NMNAT1 – Nicotinamide-nucleotide adenylyltransferase in Gallus gallus

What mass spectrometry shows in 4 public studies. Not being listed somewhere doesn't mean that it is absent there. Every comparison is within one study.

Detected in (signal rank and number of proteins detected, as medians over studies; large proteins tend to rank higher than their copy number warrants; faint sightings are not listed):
- DT40 cells: #2000 of 5100 (2 studies, 1300 to 2800)
- bursa of Fabricius (Gallus gallus with Reticuloendotheliosis virus): #2600 of 5600 (1 study)

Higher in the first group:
- chondrogenic micromass cultures from chicken embryonic limb bud chondroprogenitor cells | day 15 vs day 1 of chondrogenic culture | 3.7× (n=3)
- chondrogenic micromass cultures from chicken embryonic limb bud chondroprogenitor cells | day 6 vs day 1 of chondrogenic culture | 1.9× (n=3)